**Proteins co-purifying with tagged PPP2R1A from human MDA-MB-231 breast cancer cells**

MDA-MB-231 is a highly migratory, triple-negative human breast cancer cell line. PPP2R1A is the scaffolding A subunit of protein phosphatase 2A (PP2A); it bridges the catalytic subunit and variable regulatory B subunits. Cells stably expressing FLAG-GFP-PPP2R1A or FLAG-GFP alone were purified sequentially on FLAG and GFP beads, and the two were compared to identify PPP2R1A partners.

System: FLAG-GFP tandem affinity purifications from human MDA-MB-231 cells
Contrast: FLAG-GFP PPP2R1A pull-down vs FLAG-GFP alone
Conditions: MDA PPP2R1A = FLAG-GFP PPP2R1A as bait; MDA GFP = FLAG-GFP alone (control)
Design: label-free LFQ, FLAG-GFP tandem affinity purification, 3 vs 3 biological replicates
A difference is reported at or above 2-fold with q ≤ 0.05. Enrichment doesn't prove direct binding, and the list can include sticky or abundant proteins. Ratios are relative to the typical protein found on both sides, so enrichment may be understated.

Of 96 proteins tested, 64 were enriched.

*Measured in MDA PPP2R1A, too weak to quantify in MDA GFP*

| gene | accession | name | replicates detected |
| --- | --- | --- | --- |
| PPP2R1A | P30153 | Serine/threonine-protein phosphatase 2A 65 kDa regulatory subunit A alpha isoform | 3/3 |
| PPP2R5D | Q14738 | Serine/threonine-protein phosphatase 2A 56 kDa regulatory subunit delta isoform | 3/3 |
| PPP2R2A | P63151 | Serine/threonine-protein phosphatase 2A 55 kDa regulatory subunit B alpha isoform | 3/3 |
| PPP2R5E | Q16537 | Serine/threonine-protein phosphatase 2A 56 kDa regulatory subunit epsilon isoform | 3/3 |
| PPP2CA | P67775 | Serine/threonine-protein phosphatase 2A catalytic subunit alpha isoform | 3/3 |
| CCDC6 | Q16204 | Coiled-coil domain-containing protein 6 | 3/3 |
| PPP2R5A | Q15172 | Serine/threonine-protein phosphatase 2A 56 kDa regulatory subunit alpha isoform | 3/3 |
| ANKLE2 | Q86XL3 | Ankyrin repeat and LEM domain-containing protein 2 | 3/3 |
| PPME1 | Q9Y570 | Protein phosphatase methylesterase 1 | 3/3 |
| PPP2R5B | Q15173 | Serine/threonine-protein phosphatase 2A 56 kDa regulatory subunit beta isoform | 3/3 |
| PPP2R5C | Q13362 | Serine/threonine-protein phosphatase 2A 56 kDa regulatory subunit gamma isoform | 3/3 |
| STK38 | Q15208 | Serine/threonine-protein kinase 38 | 3/3 |
| STRN3 | Q13033 | Striatin-3 | 3/3 |
| STRN | O43815 | Striatin | 3/3 |
| MTCL1 | Q9Y4B5 | Microtubule cross-linking factor 1 | 3/3 |
| STRN4 | Q9NRL3 | Striatin-4 | 3/3 |
| PPFIA1 | Q13136 | Liprin-alpha-1 | 3/3 |
| CTTNBP2NL | Q9P2B4 | CTTNBP2 N-terminal-like protein | 3/3 |
| PPP2R3A | Q06190 | Serine/threonine-protein phosphatase 2A regulatory subunit B'' subunit alpha | 3/3 |
| PABIR1 | Q96E09 | PPP2R1A-PPP2R2A-interacting phosphatase regulator 1 | 3/3 |
| ARHGEF2 | Q92974 | Rho guanine nucleotide exchange factor 2 | 3/3 |
| CRYBG1 | Q9Y4K1 | Beta/gamma crystallin domain-containing protein 1 | 3/3 |
| STRIP1 | Q5VSL9 | Striatin-interacting protein 1 | 3/3 |
| MOB4 | Q9Y3A3 | MOB-like protein phocein | 3/3 |
| PPP2R2D | Q66LE6 | Serine/threonine-protein phosphatase 2A 55 kDa regulatory subunit B delta isoform | 3/3 |
| TUBB | P07437 | Tubulin beta chain | 3/3 |
| FECH | P22830 | Ferrochelatase, mitochondrial | 3/3 |
| KIF11 | P52732 | Kinesin-like protein KIF11 | 3/3 |
| PPP2R1B | P30154 | Serine/threonine-protein phosphatase 2A 65 kDa regulatory subunit A beta isoform | 3/3 |
| LIMD1 | Q9UGP4 | LIM domain-containing protein 1 | 3/3 |
| CDCA4 | Q9BXL8 | Cell division cycle-associated protein 4 | 3/3 |
| PPP4C | P60510 | Serine/threonine-protein phosphatase 4 catalytic subunit | 3/3 |
| PPP4R1 | Q8TF05 | Serine/threonine-protein phosphatase 4 regulatory subunit 1 | 3/3 |
| RAB11FIP5 | Q9BXF6 | Rab11 family-interacting protein 5 | 3/3 |
| LPP | Q93052 | Lipoma-preferred partner | 3/3 |
| SGO1 | Q5FBB7 | Shugoshin 1 | 3/3 |
| SLC25A6/SLC25A4 | P12236 | ADP/ATP translocase 3 | 3/3 |
| PPP2R3B | Q9Y5P8 | Serine/threonine-protein phosphatase 2A regulatory subunit B'' subunit beta | 3/3 |
| PPFIBP1 | Q86W92 | Liprin-beta-1 | 3/3 |
| VIM | P08670 | Vimentin | 3/3 |
| SLMAP | Q14BN4 | Sarcolemmal membrane-associated protein | 3/3 |
| PPM1B | O75688 | Protein phosphatase 1B | 3/3 |
| C1QBP | Q07021 | Complement component 1 Q subcomponent-binding protein, mitochondrial | 3/3 |
| RPS3 | P23396 | Small ribosomal subunit protein uS3 | 3/3 |
| SET | Q01105 | Protein SET | 3/3 |
| PLEKHA5 | Q9HAU0 | Pleckstrin homology domain-containing family A member 5 | 3/3 |
| PRMT5 | O14744 | Protein arginine N-methyltransferase 5 | 3/3 |
| RPL18 | Q07020 | Large ribosomal subunit protein eL18 | 3/3 |
| NHSL1 | Q5SYE7 | NHS-like protein 1 | 3/3 |
| DYNLL1/DYNLL2 | P63167 | Dynein light chain 1, cytoplasmic | 3/3 |
| TBCCD1 | Q9NVR7 | TBCC domain-containing protein 1 | 3/3 |
| SLC25A3 | Q00325 | Solute carrier family 25 member 3 | 3/3 |
| CAPZA1 | P52907 | F-actin-capping protein subunit alpha-1 | 3/3 |
| KIF20B | Q96Q89 | Kinesin-like protein KIF20B | 3/3 |
| RPL6 | Q02878 | Large ribosomal subunit protein eL6 | 3/3 |
| RPL7A | P62424 | Large ribosomal subunit protein eL8 | 3/3 |
| RPS9 | P46781 | Small ribosomal subunit protein uS4 | 3/3 |
| RPS8 | P62241 | Small ribosomal subunit protein eS8 | 3/3 |
| RPL14 | P50914 | Large ribosomal subunit protein eL14 | 3/3 |
| WDR77 | Q9BQA1 | Methylosome protein WDR77 | 3/3 |
| CYFIP1 | Q7L576 | Cytoplasmic FMR1-interacting protein 1 | 3/3 |
| STK24 | Q9Y6E0 | Serine/threonine-protein kinase 24 | 3/3 |
| RPS4X | P62701 | Small ribosomal subunit protein eS4, X isoform | 3/3 |
| CAPZB | P47756 | F-actin-capping protein subunit beta | 3/3 |

Apart from PPP2R1A itself, the PP2A catalytic subunit PPP2CA is found, together with B55 and B56 family regulatory subunits, the methylesterase PPME1 and STRIPAK-associated proteins such as STRN3 and STK38.